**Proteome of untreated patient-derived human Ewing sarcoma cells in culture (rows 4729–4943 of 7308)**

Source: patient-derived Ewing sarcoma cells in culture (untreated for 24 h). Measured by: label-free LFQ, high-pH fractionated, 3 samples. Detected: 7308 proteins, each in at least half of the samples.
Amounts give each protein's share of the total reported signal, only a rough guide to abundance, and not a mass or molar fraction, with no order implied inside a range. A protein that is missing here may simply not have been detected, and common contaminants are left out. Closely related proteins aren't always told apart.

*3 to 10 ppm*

| Gene | Accession | Description |
| --- | --- | --- |
| AACS | Q86V21 | Acetoacetyl-CoA synthetase |
| ABCC4 | O15439 | ATP-binding cassette sub-family C member 4 |
| ABCD4 | O14678 | Lysosomal cobalamin transporter ABCD4 |
| ACAD10 | Q6JQN1 | Acyl-CoA dehydrogenase family member 10 |
| ADAMTS1 | Q9UHI8 | A disintegrin and metalloproteinase with thrombospondin motifs 1 |
| ADCY9 | O60503 | Adenylate cyclase type 9 |
| ADGRG7 | Q96K78 | Adhesion G-protein coupled receptor G7 |
| AGAP1 | Q9UPQ3 | Arf-GAP with GTPase, ANK repeat and PH domain-containing protein 1 |
| AKAP11 | Q9UKA4 | A-kinase anchor protein 11 |
| ALAD | P13716 | Delta-aminolevulinic acid dehydratase |
| ALG9 | Q9H6U8 | Alpha-1,2-mannosyltransferase ALG9 |
| ANKRD13A | Q8IZ07 | Ankyrin repeat domain-containing protein 13A |
| AP5M1 | Q9H0R1 | AP-5 complex subunit mu-1 |
| APOO | Q9BUR5 | MICOS complex subunit MIC26 |
| ARK2N | Q96B23 | Protein ARK2N |
| ARL8B | Q9NVJ2 | ADP-ribosylation factor-like protein 8B |
| ARPC1A | Q92747 | Actin-related protein 2/3 complex subunit 1A |
| ASL | P04424 | Argininosuccinate lyase |
| ATF7 | P17544 | Cyclic AMP-dependent transcription factor ATF-7 |
| ATL1 | Q8WXF7 | Atlastin-1 |
| ATL2 | Q8NHH9 | Atlastin-2 |
| AURKB | Q96GD4 | Aurora kinase B |
| B3GLCT | Q6Y288 | Beta-1,3-glucosyltransferase |
| BCL7A | Q4VC05 | B-cell CLL/lymphoma 7 protein family member A |
| BMERB1 | Q96MC5 | bMERB domain-containing protein 1 |
| BOLA3 | Q53S33 | BolA-like protein 3 |
| BTN3A3 | O00478 | Butyrophilin subfamily 3 member A3 |
| CCDC137 | Q6PK04 | Coiled-coil domain-containing protein 137 |
| CCDC97 | Q96F63 | Coiled-coil domain-containing protein 97 |
| CCN2 | P29279 | CCN family member 2 |
| CDC16 | Q13042 | Cell division cycle protein 16 homolog |
| CDK19 | Q9BWU1 | Cyclin-dependent kinase 19 |
| CHMP3 | Q9Y3E7 | Charged multivesicular body protein 3 |
| CMC2 | Q9NRP2 | COX assembly mitochondrial protein 2 homolog |
| COG3 | Q96JB2 | Conserved oligomeric Golgi complex subunit 3 |
| COL3A1 | P02461 | Collagen alpha-1(III) chain |
| CRYGS | P22914 | Gamma-crystallin S |
| CTDSP1 | Q9GZU7 | Carboxy-terminal domain RNA polymerase II polypeptide A small phosphatase 1 |
| CTSF | Q9UBX1 | Cathepsin F |
| CTSL | P07711 | Procathepsin L |
| CUL7 | Q14999 | Cullin-7 |
| CUSTOS | Q96C57 | Protein CUSTOS |
| CYBC1 | Q9BQA9 | Cytochrome b-245 chaperone 1 |
| CYSTM1 | Q9H1C7 | Cysteine-rich and transmembrane domain-containing protein 1 |
| DDX28 | Q9NUL7 | Probable ATP-dependent RNA helicase DDX28 |
| DECR2 | Q9NUI1 | Peroxisomal 2,4-dienoyl-CoA reductase [(3E)-enoyl-CoA-producing] |
| DHTKD1 | Q96HY7 | 2-oxoadipate dehydrogenase complex component E1 |
| DHX57 | Q6P158 | Putative ATP-dependent RNA helicase DHX57 |
| DKFZp686J1372 | Q5HYB6 | Epididymis luminal protein 189 |
| DOCK5 | Q9H7D0 | Dedicator of cytokinesis protein 5 |
| DOP1B | Q9Y3R5 | Protein DOP1B |
| DPH1 | Q9BZG8 | 2-(3-amino-3-carboxypropyl)histidine synthase subunit 1 |
| DVL2 | O14641 | Segment polarity protein dishevelled homolog DVL-2 |
| DYM | Q7RTS9 | Dymeclin |
| DYNLT3 | P51808 | Dynein light chain Tctex-type 3 |
| ERG | P11308 | Transcriptional regulator ERG |
| FADD | Q13158 | FAS-associated death domain protein |
| FAM111A | Q96PZ2 | Serine protease FAM111A |
| FAM20B | O75063 | Glycosaminoglycan xylosylkinase |
| FARP2 | O94887 | FERM, ARHGEF and pleckstrin domain-containing protein 2 |
| FPGS | Q05932 | Folylpolyglutamate synthase, mitochondrial |
| FUCA1 | P04066 | Tissue alpha-L-fucosidase |
| GATM | P50440 | Glycine amidinotransferase, mitochondrial |
| GINS3 | Q9BRX5 | DNA replication complex GINS protein PSF3 |
| GJC1 | P36383 | Gap junction gamma-1 protein |
| GOLM2 | Q6P4E1 | Protein GOLM2 |
| GSKIP | Q9P0R6 | GSK3B-interacting protein |
| GTF2A2 | P52657 | Transcription initiation factor IIA subunit 2 |
| GTPBP6 | O43824 | Putative GTP-binding protein 6 |
| H7C417 | H7C417 | CRAL-TRIO domain-containing protein |
| HIF1AN | Q9NWT6 | Hypoxia-inducible factor 1-alpha inhibitor |
| HMGA1 | P17096 | High mobility group protein HMG-I/HMG-Y |
| HMGN4 | O00479 | High mobility group nucleosome-binding domain-containing protein 4 |
| HPCAL1 | P37235 | Hippocalcin-like protein 1 |
| IL10RB | Q08334 | Interleukin-10 receptor subunit beta |
| ITFG2 | Q969R8 | KICSTOR complex protein ITFG2 |
| IWS1 | Q96ST2 | Protein IWS1 homolog |
| KATNAL1 | Q9BW62 | Katanin p60 ATPase-containing subunit A-like 1 |
| KBTBD2 | Q8IY47 | Kelch repeat and BTB domain-containing protein 2 |
| KDM5C | P41229 | Lysine-specific demethylase 5C |
| KRT20 | P35900 | Keratin, type I cytoskeletal 20 |
| LGR4 | Q9BXB1 | Leucine-rich repeat-containing G-protein coupled receptor 4 |
| LMBRD1 | Q9NUN5 | Lysosomal cobalamin transport escort protein LMBD1 |
| LYST | Q99698 | Lysosomal-trafficking regulator |
| MAFG | O15525 | Transcription factor MafG |
| MAGED1 | Q9Y5V3 | Melanoma-associated antigen D1 |
| MAIP1 | Q8WWC4 | m-AAA protease-interacting protein 1, mitochondrial |
| MAPKAPK3 | Q16644 | MAP kinase-activated protein kinase 3 |
| MBOAT7 | Q96N66 | Membrane-bound acylglycerophosphatidylinositol O-acyltransferase MBOAT7 |
| MED6 | O75586 | Mediator of RNA polymerase II transcription subunit 6 |
| MED8 | Q96G25 | Mediator of RNA polymerase II transcription subunit 8 |
| MEN1 | O00255 | Menin |
| METTL14 | Q9HCE5 | N(6)-adenosine-methyltransferase non-catalytic subunit METTL14 |
| MICA | Q29983 | MHC class I polypeptide-related sequence A |
| MLKL | Q8NB16 | Mixed lineage kinase domain-like protein |
| MMTAG2 | Q9BU76 | Multiple myeloma tumor-associated protein 2 |
| MRPL27 | Q9P0M9 | Large ribosomal subunit protein bL27m |
| MT-ND4 | P03905 | NADH-ubiquinone oxidoreductase chain 4 |
| MT-ND5 | P03915 | NADH-ubiquinone oxidoreductase chain 5 |
| MYO6 | Q9UM54 | Unconventional myosin-VI |
| NAF1 | Q96HR8 | H/ACA ribonucleoprotein complex non-core subunit NAF1 |
| NBEA | Q8NFP9 | Neurobeachin |
| NCOA2 | Q15596 | Nuclear receptor coactivator 2 |
| NEGR1 | Q7Z3B1 | Neuronal growth regulator 1 |
| NFIB | O00712 | Nuclear factor 1 B-type |
| NISCH | Q9Y2I1 | Nischarin |
| NME4 | O00746 | Nucleoside diphosphate kinase, mitochondrial |
| NOA1 | Q8NC60 | Nitric oxide-associated protein 1 |
| NOM1 | Q5C9Z4 | Nucleolar MIF4G domain-containing protein 1 |
| NR2E3 | Q9Y5X4 | Photoreceptor-specific nuclear receptor |
| NSMCE2 | Q96MF7 | E3 SUMO-protein ligase NSE2 |
| NSMCE3 | Q96MG7 | Non-structural maintenance of chromosomes element 3 homolog |
| NT5C2 | P49902 | Cytosolic purine 5'-nucleotidase |
| NTPCR | Q9BSD7 | Cancer-related nucleoside-triphosphatase |
| NUDT16 | Q96DE0 | U8 snoRNA-decapping enzyme |
| NVL | O15381 | Nuclear valosin-containing protein-like |
| OSBPL2 | Q9H1P3 | Oxysterol-binding protein-related protein 2 |
| PCLAF | Q15004 | PCNA-associated factor |
| PDE6D | O43924 | Retinal rod rhodopsin-sensitive cGMP 3',5'-cyclic phosphodiesterase subunit delta |
| PITPNC1 | Q9UKF7 | Cytoplasmic phosphatidylinositol transfer protein 1 |
| PITPNM1 | O00562 | Membrane-associated phosphatidylinositol transfer protein 1 |
| PLEKHF2 | Q9H8W4 | Pleckstrin homology domain-containing family F member 2 |
| PMF1 | Q6P1K2 | Polyamine-modulated factor 1 |
| POLR1G | O15446 | DNA-directed RNA polymerase I subunit RPA34 |
| POMGNT1 | Q8WZA1 | Protein O-linked-mannose beta-1,2-N-acetylglucosaminyltransferase 1 |
| POMK | Q9H5K3 | Protein O-mannose kinase |
| PPP2R5A | Q15172 | Serine/threonine-protein phosphatase 2A 56 kDa regulatory subunit alpha isoform |
| PRPS2 | P11908 | Ribose-phosphate pyrophosphokinase 2 |
| PRUNE1 | Q86TP1 | Exopolyphosphatase PRUNE1 |
| PTGR3 | Q8N4Q0 | Prostaglandin reductase 3 |
| PTPN14 | Q15678 | Tyrosine-protein phosphatase non-receptor type 14 |
| RAB3IL1 | Q8TBN0 | Guanine nucleotide exchange factor for Rab-3A |
| RBM34 | P42696 | RNA-binding protein 34 |
| REL | Q04864 | Proto-oncogene c-Rel |
| RGL2 | O15211 | Ral guanine nucleotide dissociation stimulator-like 2 |
| RIC8B | Q9NVN3 | Chaperone Ric-8B |
| RILPL1 | Q5EBL4 | RILP-like protein 1 |
| RIMOC1 | A6NDU8 | RAB7A-interacting MON1-CCZ1 complex subunit 1 |
| RIOK1 | Q9BRS2 | Serine/threonine-protein kinase RIO1 |
| RLIM | Q9NVW2 | E3 ubiquitin-protein ligase RLIM |
| RNASEH1 | O60930 | Ribonuclease H1 |
| RNF169 | Q8NCN4 | E3 ubiquitin-protein ligase RNF169 |
| RRAS2 | P62070 | Ras-related protein R-Ras2 |
| RUFY3 | Q7L099 | Protein RUFY3 |
| SAP30 | O75446 | Histone deacetylase complex subunit SAP30 |
| SBF1 | O95248 | Myotubularin-related protein 5 |
| SCD | O00767 | Stearoyl-CoA desaturase |
| SCD5 | Q86SK9 | Stearoyl-CoA desaturase 5 |
| SCML2 | Q9UQR0 | Sex comb on midleg-like protein 2 |
| SEPTIN5 | Q99719 | Septin-5 |
| SESTD1 | Q86VW0 | SEC14 domain and spectrin repeat-containing protein 1 |
| SH3PXD2A | Q5TCZ1 | SH3 and PX domain-containing protein 2A |
| SLC26A11 | Q86WA9 | Sodium-independent sulfate anion transporter |
| SLC27A4 | Q6P1M0 | Long-chain fatty acid transport protein 4 |
| SLC30A9 | Q6PML9 | Proton-coupled zinc antiporter SLC30A9, mitochondrial |
| SLC35E1 | Q96K37 | Solute carrier family 35 member E1 |
| SLC39A8 | Q9C0K1 | Metal cation symporter ZIP8 |
| SLC5A3 | P53794 | Sodium/myo-inositol cotransporter |
| SLC5A6 | Q9Y289 | Sodium-dependent multivitamin transporter |
| SMG5 | Q9UPR3 | Nonsense-mediated mRNA decay factor SMG5 |
| SP1 | P08047 | Transcription factor Sp1 |
| SPAST | Q9UBP0 | Spastin |
| SPG11 | Q96JI7 | Spatacsin |
| SPRED1 | Q7Z699 | Sprouty-related, EVH1 domain-containing protein 1 |
| SRFBP1 | Q8NEF9 | Serum response factor-binding protein 1 |
| STARD3 | Q14849 | StAR-related lipid transfer protein 3 |
| SUDS3 | Q9H7L9 | Sin3 histone deacetylase corepressor complex component SDS3 |
| TAF4 | O00268 | Transcription initiation factor TFIID subunit 4 |
| TAF6 | P49848 | Transcription initiation factor TFIID subunit 6 |
| TASOR | Q9UK61 | Protein TASOR |
| TBC1D22A | Q8WUA7 | TBC1 domain family member 22A |
| TBC1D23 | Q9NUY8 | TBC1 domain family member 23 |
| TCF20 | Q9UGU0 | Transcription factor 20 |
| TCP11L1 | Q9NUJ3 | T-complex protein 11-like protein 1 |
| TDRD3 | Q9H7E2 | Tudor domain-containing protein 3 |
| TIMM29 | Q9BSF4 | Mitochondrial import inner membrane translocase subunit Tim29 |
| TMED5 | Q9Y3A6 | Transmembrane emp24 domain-containing protein 5 |
| TMED8 | Q6PL24 | Protein TMED8 |
| TMEM37 | Q8WXS4 | Voltage-dependent calcium channel gamma-like subunit |
| TMEM97 | Q5BJF2 | Sigma intracellular receptor 2 |
| TNKS | O95271 | Poly [ADP-ribose] polymerase tankyrase-1 |
| TOM1L2 | Q6ZVM7 | TOM1-like protein 2 |
| TPMT | P51580 | Thiopurine S-methyltransferase |
| TPRKB | Q9Y3C4 | EKC/KEOPS complex subunit TPRKB |
| TRIO | O75962 | Triple functional domain protein |
| TRPM7 | Q96QT4 | Transient receptor potential cation channel subfamily M member 7 |
| TSHZ3 | Q63HK5 | Teashirt homolog 3 |
| TTF2 | Q9UNY4 | Transcription termination factor 2 |
| UBASH3B | Q8TF42 | Ubiquitin-associated and SH3 domain-containing protein B |
| UBR3 | Q6ZT12 | E3 ubiquitin-protein ligase UBR3 |
| UGT1A8/UGT1A9 | Q9HAW9 | UDP-glucuronosyltransferase 1A8 |
| UPF3B | Q9BZI7 | Regulator of nonsense transcripts 3B |
| UQCC2 | Q9BRT2 | Ubiquinol-cytochrome c reductase complex assembly factor 2 |
| URI1 | O94763 | Unconventional prefoldin RPB5 interactor 1 |
| USP1 | O94782 | Ubiquitin carboxyl-terminal hydrolase 1 |
| UTP3 | Q9NQZ2 | Something about silencing protein 10 |
| VEZF1 | Q14119 | Vascular endothelial zinc finger 1 |
| VEZT | Q9HBM0 | Vezatin |
| VMA12 | Q8N511 | Vacuolar ATPase assembly protein VMA12 |
| VMP1 | Q96GC9 | Vacuole membrane protein 1 |
| VPS37A | Q8NEZ2 | Vacuolar protein sorting-associated protein 37A |
| WARS2 | Q9UGM6 | Tryptophan--tRNA ligase, mitochondrial |
| WASH3P/WASH2P/WASHC1/… | C4AMC7 | Putative WAS protein family homolog 3 |
| WDR81 | Q562E7 | WD repeat-containing protein 81 |
| WDR91 | A4D1P6 | WD repeat-containing protein 91 |
| YEATS2 | Q9ULM3 | YEATS domain-containing protein 2 |
| YIF1A | O95070 | Protein YIF1A |
| ZBTB20 | Q9HC78 | Zinc finger and BTB domain-containing protein 20 |
| ZFAND5 | O76080 | AN1-type zinc finger protein 5 |
| ZFP91 | Q96JP5 | E3 ubiquitin-protein ligase ZFP91 |
| ZHX2 | Q9Y6X8 | Zinc fingers and homeoboxes protein 2 |
| ZMIZ2 | Q8NF64 | Zinc finger MIZ domain-containing protein 2 |
| ZNF318 | Q5VUA4 | Zinc finger protein 318 |
| ZNHIT2 | Q9UHR6 | Zinc finger HIT domain-containing protein 2 |
| ZZZ3 | Q8IYH5 | ZZ-type zinc finger-containing protein 3 |